== Cricetulus griseus Cttn Src substrate cortactin ==

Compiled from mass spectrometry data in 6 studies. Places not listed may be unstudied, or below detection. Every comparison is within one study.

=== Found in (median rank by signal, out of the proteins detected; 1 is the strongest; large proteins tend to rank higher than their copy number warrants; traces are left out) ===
  CHO cells; no. 190 of 1100 (1 study)
  CHO-K1 cells; no. 380 of 3000 (5 studies, 170 to 560)
  CHO-K1GS cells; no. 530 of 4700 (1 study)

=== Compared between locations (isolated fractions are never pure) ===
  small extracellular vesicles vs soluble host cell protein, late death phase [Cricetulus griseus CHO-K1 cells]: quantified only in HCP late death (n=2)